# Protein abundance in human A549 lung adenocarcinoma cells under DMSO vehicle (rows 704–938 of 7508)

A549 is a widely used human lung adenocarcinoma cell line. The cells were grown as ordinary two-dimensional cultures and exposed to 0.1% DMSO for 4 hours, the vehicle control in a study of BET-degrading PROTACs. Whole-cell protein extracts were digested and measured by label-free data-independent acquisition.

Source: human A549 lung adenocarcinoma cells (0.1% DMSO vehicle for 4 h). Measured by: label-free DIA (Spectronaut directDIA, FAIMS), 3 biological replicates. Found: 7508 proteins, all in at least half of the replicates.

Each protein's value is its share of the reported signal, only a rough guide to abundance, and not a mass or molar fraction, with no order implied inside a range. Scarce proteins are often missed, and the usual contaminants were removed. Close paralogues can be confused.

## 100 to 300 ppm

| symbol | protein |
| --- | --- |
| ABCC1 | Multidrug resistance-associated protein 1 |
| ABCF2 | ATP-binding cassette sub-family F member 2 |
| ACAA2 | 3-ketoacyl-CoA thiolase, mitochondrial |
| ACACA | Acetyl-CoA carboxylase 1 |
| ACOT9 | Acyl-coenzyme A thioesterase 9, mitochondrial |
| ADAM10 | Disintegrin and metalloproteinase domain-containing protein 10 |
| ADAR | Double-stranded RNA-specific adenosine deaminase |
| ADPGK | ADP-dependent glucokinase |
| ADSS2 | Adenylosuccinate synthetase isozyme 2 |
| AK3 | GTP:AMP phosphotransferase AK3, mitochondrial |
| ALDH18A1 | Delta-1-pyrroline-5-carboxylate synthase |
| ANPEP | Aminopeptidase N |
| AP2M1 | AP-2 complex subunit mu |
| ARCN1 | Coatomer subunit delta |
| ARHGEF1 | Rho guanine nucleotide exchange factor 1 |
| ARPC3 | Actin-related protein 2/3 complex subunit 3 |
| ATP5MJ | ATP synthase F(0) complex subunit j, mitochondrial |
| BCAP31 | B-cell receptor-associated protein 31 |
| BCAT2 | Branched-chain-amino-acid aminotransferase, mitochondrial |
| BSG | Basigin |
| BZW2 | eIF5-mimic protein 1 |
| CACYBP | Calcyclin-binding protein |
| CAST | Calpastatin |
| CCAR2 | Cell cycle and apoptosis regulator protein 2 |
| CCDC6 | Coiled-coil domain-containing protein 6 |
| CD151 | CD151 antigen |
| CD2AP | CD2-associated protein |
| CEACAM6 | Cell adhesion molecule CEACAM6 |
| CFL2 | Cofilin-2 |
| CLTA | Clathrin light chain A |
| CLUH | Clustered mitochondria protein homolog |
| CNP | 2',3'-cyclic-nucleotide 3'-phosphodiesterase |
| CNPY2 | Protein canopy homolog 2 |
| COPG1 | Coatomer subunit gamma-1 |
| COX5A | Cytochrome c oxidase subunit 5A, mitochondrial |
| CPNE8 | Copine-8 |
| CPOX | Oxygen-dependent coproporphyrinogen-III oxidase, mitochondrial |
| CRYZ | Quinone oxidoreductase |
| CSDE1 | Cold shock domain-containing protein E1 |
| CTTN | Src substrate cortactin |
| DARS2 | Aspartate--tRNA ligase, mitochondrial |
| DDT | D-dopachrome decarboxylase |
| DDX27 | Probable ATP-dependent RNA helicase DDX27 |
| DHCR7 | 7-dehydrocholesterol reductase |
| DHRS7 | Dehydrogenase/reductase SDR family member 7 |
| DNAJB1 | DnaJ homolog subfamily B member 1 |
| DNAJC3 | DnaJ homolog subfamily C member 3 |
| DPM1 | Dolichol-phosphate mannosyltransferase subunit 1 |
| DRG1 | Developmentally-regulated GTP-binding protein 1 |
| DSP | Desmoplakin |
| DTYMK | Thymidylate kinase |
| DYNLL1 | Dynein light chain 1, cytoplasmic |
| DYNLRB1 | Dynein light chain roadblock-type 1 |
| ECHS1 | Enoyl-CoA hydratase, mitochondrial |
| EIF2A | Eukaryotic translation initiation factor 2A |
| EIF2S2 | Eukaryotic translation initiation factor 2 subunit 2 |
| EIF3I | Eukaryotic translation initiation factor 3 subunit I |
| EIF4E | Eukaryotic translation initiation factor 4E |
| EIF4G2 | Eukaryotic translation initiation factor 4 gamma 2 |
| EIF4H | Eukaryotic translation initiation factor 4H |
| ELOB | Elongin-B |
| ENO3 | Beta-enolase |
| EPHA2 | Ephrin type-A receptor 2 |
| ERH | Enhancer of rudimentary homolog |
| ERLIN2 | Erlin-2 |
| ESYT1 | Extended synaptotagmin-1 |
| EWSR1 | RNA-binding protein EWS |
| FAF2 | FAS-associated factor 2 |
| FDPS | Farnesyl pyrophosphate synthase |
| FMNL1 | Formin-like protein 1 |
| FTSJ3 | pre-rRNA 2'-O-ribose RNA methyltransferase FTSJ3 |
| FUBP3 | Far upstream element-binding protein 3 |
| G3BP2 | Ras GTPase-activating protein-binding protein 2 |
| GALE | UDP-glucose 4-epimerase |
| GALNT2 | Polypeptide N-acetylgalactosaminyltransferase 2 |
| GCLC | Glutamate--cysteine ligase catalytic subunit |
| GFM1 | Elongation factor G, mitochondrial |
| GMPS | GMP synthase [glutamine-hydrolyzing] |
| GNB1 | Guanine nucleotide-binding protein G(I)/G(S)/G(T) subunit beta-1 |
| GNPDA1 | Glucosamine-6-phosphate deaminase 1 |
| GOT1 | Aspartate aminotransferase, cytoplasmic |
| GTPBP4 | GTP-binding protein 4 |
| H1-2 | Histone H1.2 |
| HADH | Hydroxyacyl-coenzyme A dehydrogenase, mitochondrial |
| HM13 | Signal peptide peptidase |
| HMGB3 | High mobility group protein B3 |
| HMOX1 | Heme oxygenase 1 |
| HPCAL1 | Hippocalcin-like protein 1 |
| HSD17B11 | Estradiol 17-beta-dehydrogenase 11 |
| HSD17B4 | Peroxisomal multifunctional enzyme type 2 |
| HSPBP1 | Hsp70-binding protein 1 |
| IARS2 | Isoleucine--tRNA ligase, mitochondrial |
| IDE | Insulin-degrading enzyme |
| IFIT3 | Interferon-induced protein with tetratricopeptide repeats 3 |
| IGF2BP1 | Insulin-like growth factor 2 mRNA-binding protein 1 |
| IPO4 | Importin-4 |
| ITGB4 | Integrin beta-4 |
| JUP | Junction plakoglobin |
| KRAS | GTPase KRas |
| KTN1 | Kinectin |
| LACTB2 | Endoribonuclease LACTB2 |
| LARP1 | La-related protein 1 |
| LASP1 | LIM and SH3 domain protein 1 |
| LMAN1 | Protein ERGIC-53 |
| LMNB1 | Lamin-B1 |
| LRRC47 | Leucine-rich repeat-containing protein 47 |
| LSM4 | U6 snRNA-associated Sm-like protein LSm4 |
| LYPLA1 | Acyl-protein thioesterase 1 |
| MAP2K1 | Dual specificity mitogen-activated protein kinase kinase 1 |
| MAP7 | Ensconsin |
| MAPK1 | Mitogen-activated protein kinase 1 |
| MAPRE1 | Microtubule-associated protein RP/EB family member 1 |
| MAT2B | Methionine adenosyltransferase 2 subunit beta |
| MCM5 | DNA replication licensing factor MCM5 |
| MCM6 | DNA replication licensing factor MCM6 |
| MESD | LRP chaperone MESD |
| MGST1 | Microsomal glutathione S-transferase 1 |
| MRTO4 | mRNA turnover protein 4 homolog |
| MTCH2 | Mitochondrial carrier homolog 2 |
| MTDH | Protein LYRIC |
| MYBBP1A | Myb-binding protein 1A |
| MYH10 | Myosin-10 |
| MYO1E | Unconventional myosin-Ie |
| NAA15 | N-alpha-acetyltransferase 15, NatA auxiliary subunit |
| NAA50 | N-alpha-acetyltransferase 50 |
| NANS | N-acetylneuraminate-9-phosphate synthase |
| NAP1L4 | Nucleosome assembly protein 1-like 4 |
| NAPA | Alpha-soluble NSF attachment protein |
| NASP | Nuclear autoantigenic sperm protein |
| NCEH1 | Neutral cholesterol ester hydrolase 1 |
| NCSTN | Nicastrin |
| NDUFA10 | NADH dehydrogenase [ubiquinone] 1 alpha subcomplex subunit 10, mitochondrial |
| NDUFA2 | NADH dehydrogenase [ubiquinone] 1 alpha subcomplex subunit 2 |
| NDUFA8 | NADH dehydrogenase [ubiquinone] 1 alpha subcomplex subunit 8 |
| NDUFB4 | NADH dehydrogenase [ubiquinone] 1 beta subcomplex subunit 4 |
| NDUFB9 | NADH dehydrogenase [ubiquinone] 1 beta subcomplex subunit 9 |
| NDUFS1 | NADH-ubiquinone oxidoreductase 75 kDa subunit, mitochondrial |
| NDUFS7 | NADH dehydrogenase [ubiquinone] iron-sulfur protein 7, mitochondrial |
| NGDN | Neuroguidin |
| NLN | Neurolysin, mitochondrial |
| NSF | Vesicle-fusing ATPase |
| OAS3 | 2'-5'-oligoadenylate synthase 3 |
| OTUB1 | Ubiquitin thioesterase OTUB1 |
| PABPC4 | Polyadenylate-binding protein 4 |
| PAFAH1B1 | Platelet-activating factor acetylhydrolase IB subunit beta |
| PAFAH1B2 | Platelet-activating factor acetylhydrolase IB subunit alpha2 |
| PAK4 | Serine/threonine-protein kinase PAK 4 |
| PDCD5 | Programmed cell death protein 5 |
| PES1 | Pescadillo homolog |
| PGRMC2 | Membrane-associated progesterone receptor component 2 |
| PLS1 | Plastin-1 |
| PNPO | Pyridoxine-5'-phosphate oxidase |
| PODXL | Podocalyxin |
| PPA2 | Inorganic pyrophosphatase 2, mitochondrial |
| PPP3CA | Protein phosphatase 3 catalytic subunit alpha |
| PRAF2 | PRA1 family protein 2 |
| PRMT5 | Protein arginine N-methyltransferase 5 |
| PRPF6 | Pre-mRNA-processing factor 6 |
| PRPF8 | Pre-mRNA-processing-splicing factor 8 |
| PSMA2 | Proteasome subunit alpha type-2 |
| PSMB5 | Proteasome subunit beta type-5 |
| PSMC6 | 26S proteasome regulatory subunit 10B |
| PSMD11 | 26S proteasome non-ATPase regulatory subunit 11 |
| PSMD14 | 26S proteasome non-ATPase regulatory subunit 14 |
| PSMD3 | 26S proteasome non-ATPase regulatory subunit 3 |
| PSMD5 | 26S proteasome non-ATPase regulatory subunit 5 |
| PSME2 | Proteasome activator complex subunit 2 |
| PTGES | Prostaglandin E synthase |
| PTGS2 | Prostaglandin G/H synthase 2 |
| RAB10 | Ras-related protein Rab-10 |
| RAB11B | Ras-related protein Rab-11B |
| RAB14 | Ras-related protein Rab-14 |
| RAB2B | Ras-related protein Rab-2B |
| RBM3 | RNA-binding protein 3 |
| RCC1 | Regulator of chromosome condensation |
| RECQL | ATP-dependent DNA helicase Q1 |
| REEP5 | Receptor expression-enhancing protein 5 |
| RIGI | Antiviral innate immune response receptor RIG-I |
| RNPS1 | RNA-binding protein with serine-rich domain 1 |
| RPL32 | Large ribosomal subunit protein eL32 |
| RPL34 | Large ribosomal subunit protein eL34 |
| RPN2 | Dolichyl-diphosphooligosaccharide--protein glycosyltransferase subunit 2 |
| RPS24 | Small ribosomal subunit protein eS24 |
| RPS27 | Small ribosomal subunit protein eS27 |
| RRP12 | RRP12-like protein |
| S100A11 | Protein S100-A11 |
| SAR1A | Small COPII coat GTPase SAR1A |
| SBDS | Ribosome maturation protein SBDS |
| SCARB2 | Lysosome membrane protein 2 |
| SEC11A | Signal peptidase complex catalytic subunit SEC11A |
| SEC24C | Protein transport protein Sec24C |
| SF3A1 | Splicing factor 3A subunit 1 |
| SF3B2 | Splicing factor 3B subunit 2 |
| SKP1 | S-phase kinase-associated protein 1 |
| SLC25A13 | Electrogenic aspartate/glutamate antiporter SLC25A13, mitochondrial |
| SLC5A3 | Sodium/myo-inositol cotransporter |
| SMS | Spermine synthase |
| SNRPD2 | Small nuclear ribonucleoprotein Sm D2 |
| SNU13 | NHP2-like protein 1 |
| SPAG9 | C-Jun-amino-terminal kinase-interacting protein 4 |
| SRP54 | Signal recognition particle subunit SRP54 |
| SRP68 | Signal recognition particle subunit SRP68 |
| SRPRB | Signal recognition particle receptor subunit beta |
| SRRT | Serrate RNA effector molecule homolog |
| SRSF9 | Serine/arginine-rich splicing factor 9 |
| STT3B | Dolichyl-diphosphooligosaccharide--protein glycosyltransferase subunit STT3B |
| SUCLA2 | Succinate--CoA ligase [ADP-forming] subunit beta, mitochondrial |
| SUCLG2 | Succinate--CoA ligase [GDP-forming] subunit beta, mitochondrial |
| SUMO1 | Small ubiquitin-related modifier 1 |
| TFAM | Transcription factor A, mitochondrial |
| TFRC | Transferrin receptor protein 1 |
| TM9SF2 | Transmembrane 9 superfamily member 2 |
| TM9SF3 | Transmembrane 9 superfamily member 3 |
| TMCO1 | Calcium load-activated calcium channel |
| TMED4 | Transmembrane emp24 domain-containing protein 4 |
| TMED9 | Transmembrane emp24 domain-containing protein 9 |
| TMEM205 | Transmembrane protein 205 |
| TMOD3 | Tropomodulin-3 |
| TMPO | Lamina-associated polypeptide 2, isoform alpha |
| TMX1 | Thioredoxin-related transmembrane protein 1 |
| TOP2A | DNA topoisomerase 2-alpha |
| TSFM | Elongation factor Ts, mitochondrial |
| TST | Thiosulfate sulfurtransferase |
| TTC1 | Tetratricopeptide repeat protein 1 |
| TUBA1C | Tubulin alpha-1C chain |
| TWF1 | Twinfilin-1 |
| UBE2L3 | Ubiquitin-conjugating enzyme E2 L3 |
| UFD1 | Ubiquitin recognition factor in ER-associated degradation protein 1 |
| UGP2 | UTP--glucose-1-phosphate uridylyltransferase |
| USO1 | General vesicular transport factor p115 |
| VAPA | Vesicle-associated membrane protein-associated protein A |
| VARS1 | Valine--tRNA ligase |
| VASP | Vasodilator-stimulated phosphoprotein |
| YWHAH | 14-3-3 protein eta |
| ZYX | Zyxin |